Xenopus laevis rpl38.L (60S ribosomal protein L38) [Q66KV2]

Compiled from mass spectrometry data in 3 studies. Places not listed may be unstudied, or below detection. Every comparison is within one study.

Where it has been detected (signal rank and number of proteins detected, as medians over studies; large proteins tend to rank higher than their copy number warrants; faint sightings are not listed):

D11 blastomere: no. 87 of 430 (1 study)
oocytes: no. 360 of 5100 (1 study)
animal cap blastomeres: no. 170 of 740 (1 study)

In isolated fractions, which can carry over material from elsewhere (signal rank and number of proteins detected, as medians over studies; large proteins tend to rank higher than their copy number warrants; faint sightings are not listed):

D11 blastomere, aspirated subcellular portion: no. 78 of 1200 (1 study)